## Homo sapiens CARD11 (Caspase recruitment domain-containing protein 11) [Q9BXL7]

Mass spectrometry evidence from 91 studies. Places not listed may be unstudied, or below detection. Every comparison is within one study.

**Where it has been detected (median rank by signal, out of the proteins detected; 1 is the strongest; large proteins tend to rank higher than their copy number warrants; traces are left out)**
- NT2-D1 cells [no. 640 of 4800 (1 study)]
- iPSC-derived microglia [no. 1400 of 6700 (2 studies, 1300 to 1400)]
- CD4+CCR6+ T cells [no. 1600 of 5000 (1 study)]
- peripheral blood mononuclear cells [no. 1800 of 6100 (4 studies, 1300 to 3600)]
- HaCaT cells (Homo sapiens with Human alphaherpesvirus 1) [no. 1900 of 6600 (1 study)]
- chronic lymphocytic leukemia cells [no. 1500 of 3800 (3 studies, 1200 to 2000)]
- CD4+ T cells [no. 2200 of 7700 (3 studies, 1800 to 4500)]
- memory T cells [no. 1900 of 5500 (1 study)]
- HCCLM3 cells [no. 2000 of 5800 (1 study)]
- CD3+ T cells [no. 1500 of 3100 (1 study)]
- naive T cells [no. 2000 of 5400 (1 study)]
- induced regulatory T cells [no. 1600 of 3500 (1 study)]
- A-498 cells [no. 2300 of 7400 (1 study)]
- activated CD4+ T cells [no. 1600 of 3400 (1 study)]
- OCI-Ly1 cells [no. 2600 of 7900 (1 study)]
- T cells [no. 2100 of 4400 (3 studies, 1900 to 2100)]
- CD8+ CAR-T cells [no. 2500 of 6400 (1 study)]
- NCI-H929 cells [no. 3000 of 8500 (1 study)]
- heart left ventricle [no. 1700 of 2500 (1 study)]
- cancer cell lines [no. 2700 of 6600 (1 study)]
- Huh7 cells (Homo sapiens with Severe acute respiratory syndrome coronavirus 2) [no. 2200 of 4200 (1 study)]
- CD8+ T cells [no. 1800 of 2600 (1 study)]
- tonsil [no. 2500 of 5000 (1 study)]
- MM.1S cells [no. 2900 of 6800 (3 studies, 2900 to 4800)]
- conventional CD4+ T cells [no. 2000 of 3000 (1 study)]
- HUVEC [no. 3000 of 6500 (3 studies, 2300 to 4300)]
- K562 cells [no. 3300 of 7300 (6 studies, 2500 to 4800)]
- PSN1 cells [no. 3700 of 8900 (1 study)]
- JeKo-1 cells [no. 2900 of 5500 (1 study)]
- CD4+ CAR-T cells [no. 2900 of 5100 (1 study)]
- Calu-3 cells (Homo sapiens with Severe acute respiratory syndrome coronavirus 2) [no. 3800 of 7500 (2 studies, 2900 to 4600)]
- Ramos cells [no. 3600 of 6800 (1 study)]
- induced pluripotent stem cells [no. 4100 of 8000 (3 studies, 4100 to 4600)]
- HaCaT cells [no. 4400 of 8400 (3 studies, 1900 to 5400)]
- cancer-associated fibroblasts [no. 3900 of 6400 (1 study)]
- aortic endothelial cells [no. 4500 of 8600 (1 study)]
- intestinal epithelial cell monolayers [no. 3700 of 5500 (1 study)]
- renal proximal tubular epithelial cells [no. 4400 of 7500 (1 study)]
- renal proximal tubular epithelial cells (Homo sapiens with BK polyomavirus) [no. 4400 of 7500 (1 study)]
- blood outgrowth endothelial cells [no. 4700 of 8300 (1 study)]
- embryoid bodies [no. 5100 of 9500 (1 study)]
- RC-K8 cells [no. 4600 of 7800 (1 study)]
- brain endothelial cells [no. 4900 of 8500 (1 study)]
- A2780 cells [no. 4600 of 7300 (1 study)]
- urothelial cells [no. 4700 of 7500 (1 study)]
- embryonic stem cells [no. 4900 of 7900 (2 studies, 3900 to 5800)]
- melanoma [no. 4700 of 7300 (1 study)]
- urothelial cells (Homo sapiens with BK polyomavirus) [no. 4900 of 7500 (1 study)]
- T-ALL cells [no. 4900 of 7500 (1 study)]
- JJN-3 cells [no. 5200 of 8400 (1 study)]
- HMy2.C1R cells [no. 5000 of 7700 (1 study)]
- kidney tubular epithelial cells [no. 5500 of 9200 (1 study)]
- lung endothelial cells [no. 5300 of 8500 (1 study)]
- CD34+ hematopoietic stem/progenitor cells [no. 4900 of 7000 (1 study)]
- kidney endothelial cells [no. 5400 of 8500 (1 study)]
- lymphoma cell lines [no. 5700 of 9100 (1 study)]
- SW480 cells [no. 5800 of 8500 (1 study)]

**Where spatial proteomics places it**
- cytosol [SGBS preadipocytes]

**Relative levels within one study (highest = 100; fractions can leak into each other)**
- kidney cancer cell lines 100, urinary tract cancer cells 64, haematopoietic and lymphoid cancer cell lines 42, pancreas cancer cell lines 41, down to autonomic ganglia cancer cell lines 3
- TALL-104 cells 100, KOPN-8 cells 56, MOLT-13 cells 45, MOLT-16 cells 45, down to NALM-6 cells 8

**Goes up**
- human A673 Ewing sarcoma cells with doxycycline-inducible EWSR1-FLI1 shRNA | doxycycline-induced EWSR1-FLI1 knockdown vs untreated | 2.8× (n=3)
- human Calu-3 cells | SARS-CoV-2 infection (24 h) vs mock | 1.3× (n=3)
- cultured human cells (FamC set) | Torin vs DMSO | 1.3× (n=4)
- cultured human cells (FamC set) | Torin plus CK2 inhibitor vs Torin alone | 1.5× (n=4)
- CD34-positive hematopoietic stem cells from mobilized peripheral blood of healthy donors, expanded in vitro | 14 days on 2D polystyrene vs day 0 | 1.8× (n=4)
- human induced pluripotent stem cells differentiated into keratinocytes in culture | day 17 of differentiation vs day 0 | 2.2× (n=5)
- human MDA-MB-231 breast cancer cells | palbociclib (7 days) vs DMSO, in serum-containing medium | 1.5× (n=2)
- human MDA-MB-231 breast cancer cells | palbociclib (7 days) vs DMSO, serum-free medium for the last 24 h | 1.3× (n=3)
- formalin-fixed paraffin-embedded testis biopsies from men with azoospermia | Sertoli cell only syndrome vs obstructive azoospermia with normal spermatogenesis | 1.9× (n=9)

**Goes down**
- primary B cells isolated from human peripheral blood and cultured | EBV infection (14 days) vs uninfected | 1.7× (n=3)
- primary B cells isolated from human peripheral blood and cultured | EBV infection (28 days) vs uninfected | 2.3× (n=3)
- primary chronic lymphocytic leukemia B cells from peripheral blood of patients, cultured ex vivo | 48 h after BCR stimulation vs before stimulation | 1.7× (n=6)
- primary chronic lymphocytic leukemia B cells from peripheral blood of patients, cultured ex vivo | 96 h after BCR stimulation vs before stimulation | 1.9× (n=6)
- 10-week cortical organoids differentiated from human induced pluripotent stem cells vs human induced pluripotent stem cells (UCLiOO017-A-1 line) | cortical organoids (IDMA medium) vs undifferentiated iPSCs | quantified only in iPSC (n=3)
- embryoid bodies differentiated from human hi12 iPSCs vs human hi12 induced pluripotent stem cells | embryoid bodies vs iPSCs | 3.8× (n=3)
- embryoid bodies differentiated from human HS980 embryonic stem cells vs human HS980 embryonic stem cells | embryoid body differentiation vs undifferentiated stem cells | 1.7× (n=3)
- human iPSC-derived cells carrying doxycycline-inducible NGN2, cultured feeder-free | day 7 of neuronal induction vs undifferentiated iPSCs | quantified only in iPSC (n=3)
- human iPSC-derived cells carrying doxycycline-inducible NGN2, cultured feeder-free | day 14 of neuronal induction vs undifferentiated iPSCs | quantified only in iPSC (n=3)
- human induced pluripotent stem cells differentiated into keratinocytes in culture | passage 0 vs day 17 of differentiation | 1.7× (n=5)
- human KOLF2.1J iPSCs differentiated into neurons in culture | day 21 of neuronal differentiation vs undifferentiated iPSCs | 1.9× (n=5)
- human NGN3-inducible iPSC-derived neurons (NGN3m line) differentiated in culture | day 1 vs day 0 of doxycycline-induced NGN3 differentiation | quantified only in Day 0 (n=3)
- human NGN3-inducible iPSC-derived neurons (NGN3m line) differentiated in culture | day 3 vs day 0 of doxycycline-induced NGN3 differentiation | quantified only in Day 0 (n=3)
- human NGN3-inducible iPSC-derived neurons (NGN3m line) differentiated in culture | day 5 vs day 0 of doxycycline-induced NGN3 differentiation | quantified only in Day 0 (n=3)
- human jejunal enteroids derived from adult stem cells | apical-out suspension culture vs Matrigel culture, both in differentiation medium for 6 days | quantified only in Matrigel enteroids (n=4)
- human Jurkat T cells | activation for 6 h vs unstimulated | 1.7× (n=3)
- human Jurkat T cells | activation for 18 h vs unstimulated | 1.7× (n=3)
- early-stage non-small cell lung cancer tumours | large cell neuroendocrine carcinoma vs adenocarcinoma | 1.5× (n=10)
- human OE33 oesophageal adenocarcinoma cells | radioresistant OE33R vs parental radiosensitive OE33P | 1.6× (n=4)
- human PaTu-8902 pancreatic cancer cells | 5 uM brequinar (24 h) vs DMSO | 1.4× (n=3)
- human PaTu-8902 pancreatic cancer cells | 500 nM brequinar (7 days) vs DMSO | 2.6× (n=3)
- human PaTu-8902 pancreatic cancer cells | 5 uM brequinar (7 days) vs DMSO | 5.1× (n=3)
- in vitro stimulated primary human T cells | chronic vs acute stimulation at day 8 | 1.7× (n=3)

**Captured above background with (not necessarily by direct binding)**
- StcE E447D mucin pull-downs from human Capan-2 pancreatic cancer cell lysate vs human Capan-2 pancreatic cancer cell lysate | StcE E447D pull-down vs unenriched lysate | 13× (n=3)

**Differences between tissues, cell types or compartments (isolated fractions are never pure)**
- Homo sapiens CD4+ T cells | nucleus vs cytosol, resting cells | 4× lower (n=3)
- Homo sapiens CD4+ T cells | membrane/organelle fraction vs cytosol, resting cells | 3× lower (n=3)

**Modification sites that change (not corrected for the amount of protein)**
- S448 phosphorylation (Q9BXL7): human BL-2 Burkitt lymphoma cells | 30 min anti-IgM stimulation vs unstimulated, both with DMSO solvent | 3.1× higher (n=2)
- S448 phosphorylation (Q9BXL7): human HaCaT cells | 10% serum (10 min) vs untreated | 4.3× higher (n=4)
- S466 phosphorylation (Q9BXL7): human HaCaT cells | 10% serum (10 min) vs untreated | 2× lower (n=4)
- S512 phosphorylation (Q9BXL7): human Jurkat T cells | activation for 6 h vs unstimulated | 2.1× lower (n=3)
- S512 phosphorylation (Q9BXL7): human pluripotent stem cells differentiating into cerebral organoids | 1 day vs 0 min of differentiation | 1.8× lower (n=4)
- S512 phosphorylation (Q9BXL7): human pluripotent stem cells differentiating into cerebral organoids | 4 days vs 0 min of differentiation | 3.9× lower (n=4)
- S512 phosphorylation (Q9BXL7): human pluripotent stem cells differentiating into cerebral organoids | 8 days vs 0 min of differentiation | 3.9× lower (n=4)
- S644 phosphorylation (Q9BXL7): human BL-2 Burkitt lymphoma cells | 30 min anti-IgM stimulation vs unstimulated, both with DMSO solvent | 1.7× higher (n=2)
- S886 phosphorylation (Q9BXL7): human BL-2 Burkitt lymphoma cells | 30 min anti-IgM stimulation vs unstimulated, both with DMSO solvent | 1.6× higher (n=2)
- S886 phosphorylation (Q9BXL7): human HaCaT cells | 10% serum (10 min) vs untreated | 3.2× lower (n=4)
- S925 phosphorylation (Q9BXL7): human 5637 bladder cancer cells | hypoxia and glucose deprivation vs normoxia and glucose-replete | 2.6× lower (n=3)
- S925 phosphorylation (Q9BXL7): human Jurkat T cells | activation for 18 h vs unstimulated | 2.1× higher (n=3)
- S925 phosphorylation (Q9BXL7): human pluripotent stem cells differentiating into cerebral organoids | 4 days vs 0 min of differentiation | 1.9× lower (n=4)
- S925 phosphorylation (Q9BXL7): human pluripotent stem cells differentiating into cerebral organoids | 8 days vs 0 min of differentiation | 2.1× lower (n=4)
- S925 phosphorylation (Q9BXL7): human SW-480 colorectal adenocarcinoma cells | LB-100 (4 µM, 12 h) vs untreated | 2.1× higher (n=4)